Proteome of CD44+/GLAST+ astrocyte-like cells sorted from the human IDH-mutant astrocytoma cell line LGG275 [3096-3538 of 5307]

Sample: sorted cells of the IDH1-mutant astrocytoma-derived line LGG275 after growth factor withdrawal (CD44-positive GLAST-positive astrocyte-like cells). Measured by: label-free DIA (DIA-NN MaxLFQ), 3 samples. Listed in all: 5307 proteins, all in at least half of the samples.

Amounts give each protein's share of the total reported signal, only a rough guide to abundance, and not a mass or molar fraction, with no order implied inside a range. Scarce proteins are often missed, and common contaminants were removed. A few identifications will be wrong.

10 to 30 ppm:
* AAMDC Mth938 domain-containing protein
* ABCD1 ATP-binding cassette sub-family D member 1
* ABHD12 Lysophosphatidylserine lipase ABHD12
* ACOX3 Peroxisomal acyl-coenzyme A oxidase 3
* ACSS2 Acetyl-coenzyme A synthetase, cytoplasmic
* ACYP1 Acylphosphatase-1
* ADAM9 Disintegrin and metalloproteinase domain-containing protein 9
* ADPGK ADP-dependent glucokinase
* AFDN Afadin
* AFG2B ATPase family gene 2 protein homolog B
* AGA N(4)-(beta-N-acetylglucosaminyl)-L-asparaginase
* AKR1C1 Aldo-keto reductase family 1 member C1
* ALG3 Dol-P-Man:Man(5)GlcNAc(2)-PP-Dol alpha-1,3-mannosyltransferase
* ALG8 Dolichyl pyrophosphate Glc1Man9GlcNAc2 alpha-1,3-glucosyltransferase
* AMDHD2 N-acetylglucosamine-6-phosphate deacetylase
* AMFR E3 ubiquitin-protein ligase AMFR
* AMPH Amphiphysin
* ANTXR1 Anthrax toxin receptor 1
* AP3B2 AP-3 complex subunit beta-2
* ARFIP1 Arfaptin-1
* ARHGAP17 Rho GTPase-activating protein 17
* ARHGAP5 Rho GTPase-activating protein 5
* ARHGEF11 Rho guanine nucleotide exchange factor 11
* ARHGEF2 Rho guanine nucleotide exchange factor 2
* ARID1A AT-rich interactive domain-containing protein 1A
* ARL2BP ADP-ribosylation factor-like protein 2-binding protein
* ARMCX2 Armadillo repeat-containing X-linked protein 2
* ARPC1B Actin-related protein 2/3 complex subunit 1B
* ATG7 Ubiquitin-like modifier-activating enzyme ATG7
* ATP6AP2 Renin receptor
* ATP6V1D V-type proton ATPase subunit D
* AUH Methylglutaconyl-CoA hydratase, mitochondrial
* AUP1 Lipid droplet-regulating VLDL assembly factor AUP1
* BABAM2 BRISC and BRCA1-A complex member 2
* BACC1 BPTF-associated chromatin complex component 1
* BAD Bcl2-associated agonist of cell death
* BCAR1 Breast cancer anti-estrogen resistance protein 1
* BLOC1S3 Biogenesis of lysosome-related organelles complex 1 subunit 3
* BOP1 Ribosome biogenesis protein BOP1
* BPNT2 Golgi-resident adenosine 3',5'-bisphosphate 3'-phosphatase
* BRI3BP BRI3-binding protein
* C11orf98 Uncharacterized protein C11orf98
* C2CD5 C2 domain-containing protein 5
* C2orf72 Uncharacterized protein C2orf72
* CADM4 Cell adhesion molecule 4
* CALB1 Calbindin
* CAST Calpastatin
* CBLB E3 ubiquitin-protein ligase CBL-B
* CBLL1 E3 ubiquitin-protein ligase Hakai
* CBX8 Chromobox protein homolog 8
* CC2D1A Coiled-coil and C2 domain-containing protein 1A
* CCDC127 Coiled-coil domain-containing protein 127
* CCDC88A Girdin
* CDC16 Cell division cycle protein 16 homolog
* CDC34 Ubiquitin-conjugating enzyme E2 R1
* CDC42EP1 Cdc42 effector protein 1
* CDK1 Cyclin-dependent kinase 1
* CDK11B Cyclin-dependent kinase 11B
* CEBPZ CCAAT/enhancer-binding protein zeta
* CENPC Centromere protein C
* CEP170 Centrosomal protein of 170 kDa
* CERT1 Ceramide transfer protein
* CFDP1 Craniofacial development protein 1
* CHAMP1 Chromosome alignment-maintaining phosphoprotein 1
* CHCHD4 Mitochondrial intermembrane space import and assembly protein 40
* CIC Protein capicua homolog
* CLCN7 H(+)/Cl(-) exchange transporter 7
* CLIP1 CAP-Gly domain-containing linker protein 1
* CLN6 Ceroid-lipofuscinosis neuronal protein 6
* CLUH Clustered mitochondria protein homolog
* CNOT7 CCR4-NOT transcription complex subunit 7
* COA3 Cytochrome c oxidase assembly factor 3 homolog, mitochondrial
* COG6 Conserved oligomeric Golgi complex subunit 6
* COL6A1 Collagen alpha-1(VI) chain
* COLGALT2 Procollagen galactosyltransferase 2
* COMMD10 COMM domain-containing protein 10
* COMMD9 COMM domain-containing protein 9
* COPS7B COP9 signalosome complex subunit 7b
* COQ5 2-methoxy-6-polyprenyl-1,4-benzoquinol methylase, mitochondrial
* COX16 Cytochrome c oxidase assembly protein COX16 homolog, mitochondrial
* CPLX1 Complexin-1
* CPNE4 Copine-4
* CRBN Protein cereblon
* CROCC Rootletin
* CTBS Di-N-acetylchitobiase
* CTCF Transcriptional repressor CTCF
* CXADR Coxsackievirus and adenovirus receptor
* CYB5A Cytochrome b5
* DAD1 Dolichyl-diphosphooligosaccharide--protein glycosyltransferase subunit DAD1
* DBR1 Lariat debranching enzyme
* DCAF13 DDB1- and CUL4-associated factor 13
* DCK Deoxycytidine kinase
* DCUN1D1 DCN1-like protein 1
* DDX50 ATP-dependent RNA helicase DDX50
* DECR2 Peroxisomal 2,4-dienoyl-CoA reductase [(3E)-enoyl-CoA-producing]
* DHRS2 Dehydrogenase/reductase SDR family member 2, mitochondrial
* DHRS4 Dehydrogenase/reductase SDR family member 4
* DIS3 Exosome complex exonuclease RRP44
* DMAC2L ATP synthase subunit s, mitochondrial
* DMAP1 DNA methyltransferase 1-associated protein 1
* DMD Dystrophin
* DNAAF5 Dynein axonemal assembly factor 5
* DNAJB1 DnaJ homolog subfamily B member 1
* DNTTIP2 Deoxynucleotidyltransferase terminal-interacting protein 2
* DOCK4 Dedicator of cytokinesis protein 4
* DPP9 Dipeptidyl peptidase 9
* DSP Desmoplakin
* DUS2 tRNA-dihydrouridine(20) synthase [NAD(P)+]-like
* ECPAS Proteasome adapter and scaffold protein ECM29
* EDC3 Enhancer of mRNA-decapping protein 3
* EDEM3 ER degradation-enhancing alpha-mannosidase-like protein 3
* EEFSEC Selenocysteine-specific elongation factor
* EIF2B2 Translation initiation factor eIF2B subunit beta
* EIF2B4 Translation initiation factor eIF2B subunit delta
* ELMO2 Engulfment and cell motility protein 2
* EMG1 Ribosomal RNA small subunit methyltransferase NEP1
* EMSY BRCA2-interacting transcriptional repressor EMSY
* ERAP2 Endoplasmic reticulum aminopeptidase 2
* ERO1A ERO1-like protein alpha
* ESYT2 Extended synaptotagmin-2
* EXOC2 Exocyst complex component 2
* EXOC5 Exocyst complex component 5
* EXOSC2 Exosome complex component RRP4
* EXOSC4 Exosome complex component RRP41
* EXOSC7 Exosome complex component RRP42
* FAH Fumarylacetoacetase
* FAM177A1 Protein FAM177A1
* FAR1 Fatty acyl-CoA reductase 1
* FBXW9 F-box/WD repeat-containing protein 9
* FEZ1 Fasciculation and elongation protein zeta-1
* FGD4 FYVE, RhoGEF and PH domain-containing protein 4
* FITM2 Acyl-coenzyme A diphosphatase FITM2
* FKBP15 FK506-binding protein 15
* FNDC1 Fibronectin type III domain-containing protein 1
* FSD1 Fibronectin type III and SPRY domain-containing protein 1
* FUCA1 Tissue alpha-L-fucosidase
* FXN Frataxin, mitochondrial
* FYTTD1 UAP56-interacting factor
* GAK Cyclin-G-associated kinase
* GAS7 Growth arrest-specific protein 7
* GCLM Glutamate--cysteine ligase regulatory subunit
* GDE1 Glycerophosphodiester phosphodiesterase 1
* GDPD2 Glycerophosphoinositol inositolphosphodiesterase GDPD2
* GIGYF2 GRB10-interacting GYF protein 2
* GIPC1 PDZ domain-containing protein GIPC1
* GIT2 ARF GTPase-activating protein GIT2
* GNAI1 Guanine nucleotide-binding protein G(i) subunit alpha-1
* GNPDA2 Glucosamine-6-phosphate deaminase 2
* GOLGA1 Golgin subfamily A member 1
* GOLIM4 Golgi integral membrane protein 4
* GOLM2 Protein GOLM2
* GOLPH3 Golgi phosphoprotein 3
* GOLT1B Vesicle transport protein GOT1B
* GPKOW G-patch domain and KOW motifs-containing protein
* GPR89A/GPR89B Golgi pH regulator A
* GRIA2 Glutamate receptor 2
* GRWD1 Glutamate-rich WD repeat-containing protein 1
* GTF2B Transcription initiation factor IIB
* GTF3C2 General transcription factor 3C polypeptide 2
* GTPBP10 GTP-binding protein 10
* HARS2 Histidine--tRNA ligase, mitochondrial
* HEATR5A HEAT repeat-containing protein 5A
* HGH1 Protein HGH1 homolog
* HIGD2A HIG1 domain family member 2A, mitochondrial
* HMGN4 High mobility group nucleosome-binding domain-containing protein 4
* HSPBP1 Hsp70-binding protein 1
* IDUA Alpha-L-iduronidase
* IFT27 Intraflagellar transport protein 27 homolog
* IMP3 U3 small nucleolar ribonucleoprotein protein IMP3
* INA Alpha-internexin
* IRGQ Immunity-related GTPase family Q protein
* ISCA1 Iron-sulfur cluster assembly 1 homolog, mitochondrial
* ITPK1 Inositol-tetrakisphosphate 1-kinase
* ITPRID2 Protein ITPRID2
* IWS1 Protein IWS1 homolog
* KCND2 A-type voltage-gated potassium channel KCND2
* KIAA1191 Putative monooxygenase p33MONOX
* KRR1 KRR1 small subunit processome component homolog
* L2HGDH L-2-hydroxyglutarate dehydrogenase, mitochondrial
* LAMTOR2 Ragulator complex protein LAMTOR2
* LGALSL Galectin-related protein
* LRCH4 Leucine-rich repeat and calponin homology domain-containing protein 4
* LSM14A Protein LSM14 homolog A
* LSM14B Protein LSM14 homolog B
* LUC7L Putative RNA-binding protein Luc7-like 1
* MAGED2 Melanoma-associated antigen D2
* MAP7D1 MAP7 domain-containing protein 1
* MAPK10 Mitogen-activated protein kinase 10
* MBNL1 Muscleblind-like protein 1
* MBOAT2 Membrane-bound glycerophospholipid O-acyltransferase 2
* MCAT Malonyl-CoA-acyl carrier protein transacylase, mitochondrial
* MCRIP1 Mapk-regulated corepressor-interacting protein 1
* MCUR1 Mitochondrial calcium uniporter regulator 1
* MEAF6 Chromatin modification-related protein MEAF6
* MED17 Mediator of RNA polymerase II transcription subunit 17
* MEMO1 Protein MEMO1
* MICU1 Calcium uptake protein 1, mitochondrial
* MICU2 Calcium uptake protein 2, mitochondrial
* MINDY3 Ubiquitin carboxyl-terminal hydrolase MINDY-3
* MKKS Alternative protein MKKS
* MLC1 Membrane protein MLC1
* MMS19 MMS19 nucleotide excision repair protein homolog
* MOB2 MOB kinase activator 2
* MRPL13 Large ribosomal subunit protein uL13m
* MRPL14 Large ribosomal subunit protein uL14m
* MRPL20 Large ribosomal subunit protein bL20m
* MRPL21 Large ribosomal subunit protein bL21m
* MRPL22 Large ribosomal subunit protein uL22m
* MRPL27 Large ribosomal subunit protein bL27m
* MRPL28 Large ribosomal subunit protein bL28m
* MRPL32 Large ribosomal subunit protein bL32m
* MRPL50 Large ribosomal subunit protein mL50
* MRPL54 Large ribosomal subunit protein mL54
* MRPS27 Small ribosomal subunit protein mS27
* MRPS33 Small ribosomal subunit protein mS33
* MRPS6 Small ribosomal subunit protein bS6m
* MVK Mevalonate kinase
* MYORG Myogenesis-regulating glycosidase
* NAP1L5 Nucleosome assembly protein 1-like 5
* NAPG Gamma-soluble NSF attachment protein
* NCK1 SH2/SH3 adapter protein NCK1
* NDUFB7 NADH dehydrogenase [ubiquinone] 1 beta subcomplex subunit 7
* NDUFC2 NADH dehydrogenase [ubiquinone] 1 subunit C2
* NDUFS5 NADH dehydrogenase [ubiquinone] iron-sulfur protein 5
* NEBL Nebulette
* NFIB Nuclear factor 1 B-type
* NFU1 NFU1 iron-sulfur cluster scaffold homolog, mitochondrial
* NFYA Nuclear transcription factor Y subunit alpha
* NFYC Nuclear transcription factor Y subunit gamma
* NGDN Neuroguidin
* NIFK MKI67 FHA domain-interacting nucleolar phosphoprotein
* NIP7 60S ribosome subunit biogenesis protein NIP7 homolog
* NIPA1 Magnesium transporter NIPA1
* NISCH Nischarin
* NOC4L Nucleolar complex protein 4 homolog
* NOL7 U3 small nucleolar RNA-associated protein NOL7
* NOL9 Polynucleotide 5'-hydroxyl-kinase NOL9
* NOS1AP Carboxyl-terminal PDZ ligand of neuronal nitric oxide synthase protein
* NOTCH2 Neurogenic locus notch homolog protein 2
* NPM3 Nucleoplasmin-3
* NSMCE4A Non-structural maintenance of chromosomes element 4 homolog A
* NUDT2 Bis(5'-nucleosyl)-tetraphosphatase [asymmetrical]
* NUP153 Nuclear pore complex protein Nup153
* NUP188 Nucleoporin NUP188
* OPA3 Optic atrophy 3 protein
* ORMDL1 ORM1-like protein 1
* OVCA2 Esterase OVCA2
* OXSM 3-oxoacyl-[acyl-carrier-protein] synthase, mitochondrial
* PAF1 RNA polymerase II-associated factor 1 homolog
* PALLD Palladin
* PALS2 Protein PALS2
* PANK4 4'-phosphopantetheine phosphatase
* PAPOLA Poly(A) polymerase alpha
* PCDHGB7 Protocadherin gamma-B7
* PCIF1 mRNA (2'-O-methyladenosine-N(6)-)-methyltransferase
* PCNT Pericentrin
* PES1 Pescadillo homolog
* PGM5 Phosphoglucomutase-like protein 5
* PHF10 PHD finger protein 10
* PHF20L1 PHD finger protein 20-like protein 1
* PHLDA1 Pleckstrin homology-like domain family A member 1
* PIK3C2A Phosphatidylinositol 4-phosphate 3-kinase C2 domain-containing subunit alpha
* PIP5K1C Phosphatidylinositol 4-phosphate 5-kinase type-1 gamma
* PITHD1 PITH domain-containing protein 1
* PLCB3 1-phosphatidylinositol 4,5-bisphosphate phosphodiesterase beta-3
* PLOD1 Procollagen-lysine,2-oxoglutarate 5-dioxygenase 1
* PMM2 Phosphomannomutase 2
* PNO1 RNA-binding protein PNO1
* POGZ Pogo transposable element with ZNF domain
* POU3F2 POU domain, class 3, transcription factor 2
* PPAT Amidophosphoribosyltransferase
* PPP1R10 Serine/threonine-protein phosphatase 1 regulatory subunit 10
* PPP1R18 Phostensin
* PPP2CB Serine/threonine-protein phosphatase 2A catalytic subunit beta isoform
* PPP2R5A Serine/threonine-protein phosphatase 2A 56 kDa regulatory subunit alpha isoform
* PSMG3 Proteasome assembly chaperone 3
* PTP4A1 Protein tyrosine phosphatase type IVA 1
* PWP2 Periodic tryptophan protein 2 homolog
* PXN Paxillin
* PYCR2 Pyrroline-5-carboxylate reductase 2
* Q6ZSR9 Uncharacterized protein FLJ45252
* QRICH1 Transcriptional regulator QRICH1
* QTRT1 Queuine tRNA-ribosyltransferase catalytic subunit 1
* RAB22A Ras-related protein Rab-22A
* RAB23 Ras-related protein Rab-23
* RAB3GAP1 Rab3 GTPase-activating protein catalytic subunit
* RAB3GAP2 Rab3 GTPase-activating protein non-catalytic subunit
* RABAC1 Prenylated Rab acceptor protein 1
* RABGGTB Geranylgeranyl transferase type-2 subunit beta
* RALGAPB Ral GTPase-activating protein subunit beta
* RAP2B Ras-related protein Rap-2b
* RBBP5 Retinoblastoma-binding protein 5
* RBFOX2 RNA binding protein fox-1 homolog 2
* RBM28 RNA-binding protein 28
* RBM33 RNA-binding protein 33
* RCC1L RCC1-like G exchanging factor-like protein
* RCOR1 REST corepressor 1
* REXO2 Oligoribonuclease, mitochondrial
* RFC2 Replication factor C subunit 2
* RFC3 Replication factor C subunit 3
* RFTN2 Raftlin-2
* RFX3 Transcription factor RFX3
* RGS6 Regulator of G-protein signaling 6
* RIMOC1 RAB7A-interacting MON1-CCZ1 complex subunit 1
* RNF123 E3 ubiquitin-protein ligase RNF123
* RNF20 E3 ubiquitin-protein ligase BRE1A
* RNF214 RING finger protein 214
* RNF40 E3 ubiquitin-protein ligase BRE1B
* RPP30 Ribonuclease P protein subunit p30
* RPRD2 Regulation of nuclear pre-mRNA domain-containing protein 2
* RRS1 Ribosome biogenesis regulatory protein homolog
* RTF1 RNA polymerase-associated protein RTF1 homolog
* RTN4IP1 NAD(P)H oxidoreductase RTN4IP1, mitochondrial
* SALL2 Sal-like protein 2
* SAT2 Thialysine N-epsilon-acetyltransferase
* SCAF8 SR-related and CTD-associated factor 8
* SCLY Selenocysteine lyase
* SCPEP1 Retinoid-inducible serine carboxypeptidase
* SCRN2 Secernin-2
* SCRN3 Secernin-3
* SDHAF2 Succinate dehydrogenase assembly factor 2, mitochondrial
* SDR39U1 Epimerase family protein SDR39U1
* SELENOS Selenoprotein S
* SERINC1 Serine incorporator 1
* SERPINE2 Glia-derived nexin
* SEZ6L Seizure 6-like protein
* SFXN4 Sideroflexin-4
* SIN3A Paired amphipathic helix protein Sin3a
* SLC23A2 Solute carrier family 23 member 2
* SLC25A46 Mitochondrial outer membrane protein SLC25A46
* SLC25A53 Solute carrier family 25 member 53
* SLC2A10 Solute carrier family 2, facilitated glucose transporter member 10
* SLC35E1 Solute carrier family 35 member E1
* SLC38A7 Sodium-coupled neutral amino acid transporter 7
* SLC39A7 Zinc transporter SLC39A7
* SLC44A1 Choline transporter-like protein 1
* SLC4A2 Anion exchange protein 2
* SMARCD3 SWI/SNF-related matrix-associated actin-dependent regulator of chromatin subfamily D member 3
* SMG1 Serine/threonine-protein kinase SMG1
* SMN1 Survival motor neuron protein
* SMOC1 SPARC-related modular calcium-binding protein 1
* SNF8 Vacuolar-sorting protein SNF8
* SOX8 Transcription factor SOX-8
* SOX9 Transcription factor SOX-9
* SP3 Transcription factor Sp3
* SPART Spartin
* SPAST Spastin
* SPG7 Mitochondrial inner membrane m-AAA protease component paraplegin
* SPNS1 Protein spinster homolog 1
* SPTBN2 Spectrin beta chain, non-erythrocytic 2
* SQLE Squalene monooxygenase
* SRC Proto-oncogene tyrosine-protein kinase Src
* SREK1 Splicing regulatory glutamine/lysine-rich protein 1
* SRGAP1 SLIT-ROBO Rho GTPase-activating protein 1
* SRGAP2 SLIT-ROBO Rho GTPase-activating protein 2
* SRGAP3 SLIT-ROBO Rho GTPase-activating protein 3
* STAM2 Signal transducing adapter molecule 2
* STARD7 StAR-related lipid transfer protein 7, mitochondrial
* STIM2 Stromal interaction molecule 2
* STK38 Serine/threonine-protein kinase 38
* STK38L Serine/threonine-protein kinase 38-like
* STK39 STE20/SPS1-related proline-alanine-rich protein kinase
* STON1 Stonin-1
* STON2 Stonin-2
* SYAP1 Synapse-associated protein 1
* SYP Synaptophysin
* SYT11 Synaptotagmin-11
* TAMM41 Phosphatidate cytidylyltransferase, mitochondrial
* TARS3 Threonine--tRNA ligase 2, cytoplasmic
* TBC1D23 TBC1 domain family member 23
* TCAF1 TRPM8 channel-associated factor 1
* TCEAL4 Transcription elongation factor A protein-like 4
* TDRD3 Tudor domain-containing protein 3
* TEAD1 Transcriptional enhancer factor TEF-1
* TERF2 Telomeric repeat-binding factor 2
* TFIP11 Tuftelin-interacting protein 11
* THOC3 THO complex subunit 3
* THOC5 THO complex subunit 5
* THYN1 Thymocyte nuclear protein 1
* TIMM23 Mitochondrial import inner membrane translocase subunit Tim23
* TIMM29 Mitochondrial import inner membrane translocase subunit Tim29
* TIMMDC1 Complex I assembly factor TIMMDC1, mitochondrial
* TMEM192 Transmembrane protein 192
* TMEM208 Transmembrane protein 208
* TMEM222 Transmembrane protein 222
* TMEM231 Transmembrane protein 231
* TMEM35B Transmembrane protein 35B
* TMEM41B Transmembrane protein 41B
* TMEM9B Transmembrane protein 9B
* TOMM22 Mitochondrial import receptor subunit TOM22 homolog
* TOMM34 Mitochondrial import receptor subunit TOM34
* TOR1B Torsin-1B
* TP53I11 Tumor protein p53-inducible protein 11
* TP53RK EKC/KEOPS complex subunit TP53RK
* TPMT Thiopurine S-methyltransferase
* TPRKB EKC/KEOPS complex subunit TPRKB
* TRAF6 TNF receptor-associated factor 6
* TRMT5 tRNA (guanine(37)-N(1))-methyltransferase
* TRNT1 CCA tRNA nucleotidyltransferase 1, mitochondrial
* TSPAN7 Tetraspanin-7
* TSR1 Pre-rRNA-processing protein TSR1 homolog
* TSSC4 U5 small nuclear ribonucleoprotein TSSC4
* TUBB4A Tubulin beta-4A chain
* UBAC1 Ubiquitin-associated domain-containing protein 1
* UBE2G2 Ubiquitin-conjugating enzyme E2 G2
* UBE2O (E3-independent) E2 ubiquitin-conjugating enzyme
* UNG Uracil-DNA glycosylase
* UPP1 Uridine phosphorylase 1
* UQCC1 Ubiquinol-cytochrome c reductase complex assembly factor 1
* USP11 Ubiquitin carboxyl-terminal hydrolase 11
* USP47 Ubiquitin carboxyl-terminal hydrolase 47
* USP54 Ubiquitin carboxyl-terminal hydrolase 54
* UTP18 U3 small nucleolar RNA-associated protein 18 homolog
* UTP6 U3 small nucleolar RNA-associated protein 6 homolog
* VANGL2 Vang-like protein 2
* VASP Vasodilator-stimulated phosphoprotein
* VEPH1 Ventricular zone-expressed PH domain-containing protein homolog 1
* VEZF1 Vascular endothelial zinc finger 1
* VMA22 Vacuolar ATPase assembly protein VMA22
* VPS11 Vacuolar protein sorting-associated protein 11 homolog
* VPS25 Vacuolar protein-sorting-associated protein 25
* VPS36 Vacuolar protein-sorting-associated protein 36
* VPS37B Vacuolar protein sorting-associated protein 37B
* VTI1B Vesicle transport through interaction with t-SNAREs homolog 1B
* WASHC2A WASH complex subunit 2A
* WASHC3 WASH complex subunit 3
* WBP2 WW domain-binding protein 2
* WDR44 WD repeat-containing protein 44
* WDR48 WD repeat-containing protein 48
* WFS1 Wolframin
* XPO7 Exportin-7
* YAP1 Transcriptional coactivator YAP1
* YIF1B Protein YIF1B
* YIPF3 Protein YIPF3
* ZC3H4 Zinc finger CCCH domain-containing protein 4
* ZC3H7A Zinc finger CCCH domain-containing protein 7A
* ZC3HC1 Zinc finger C3HC-type protein 1
* ZMYM4 Zinc finger MYM-type protein 4
* ZNF346 Zinc finger protein 346
* ZNF579 Zinc finger protein 579
* ZNF732 Zinc finger protein 732
* ZNF787 Zinc finger protein 787
* ZNF800 Zinc finger protein 800